RING-type E3 ubiquitin transferase (Trim27) in Rattus norvegicus

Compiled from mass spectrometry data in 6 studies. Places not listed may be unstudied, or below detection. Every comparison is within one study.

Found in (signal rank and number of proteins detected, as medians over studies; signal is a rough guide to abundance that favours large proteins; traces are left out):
- heart primordium; #2900 of 7200 (1 study)
- INS-1 cells; #2500 of 5000 (1 study)
- testis; #3100 of 5600 (1 study)
- primitive heart tube; #3900 of 7100 (1 study)
- neurointermediate lobe of pituitary; #4000 of 7000 (1 study)
- INS-1E cells; #4900 of 10000 (1 study)

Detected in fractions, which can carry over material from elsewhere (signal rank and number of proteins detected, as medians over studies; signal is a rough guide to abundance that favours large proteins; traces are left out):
- INS-1E cells, nucleus; #1700 of 9300 (1 study)

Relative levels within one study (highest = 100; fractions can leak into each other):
- fractions of INS-1E cells: nucleus 100, membranes 15, whole 14, cytoplasm 9

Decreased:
- thapsigargin 200 nM (16 h) vs untreated [rat INS-1E insulinoma cells]: 1.5-fold (n=2)
- thapsigargin 200 nM (24 h) vs untreated [rat INS-1E insulinoma cells]: 1.6-fold (n=2)

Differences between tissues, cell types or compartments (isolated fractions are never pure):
- cytoplasm vs total lysate [Rattus norvegicus INS-1E cells]: 1.9-fold lower (n=3)
- nucleus vs total lysate [Rattus norvegicus INS-1E cells]: 6.4-fold higher (n=3)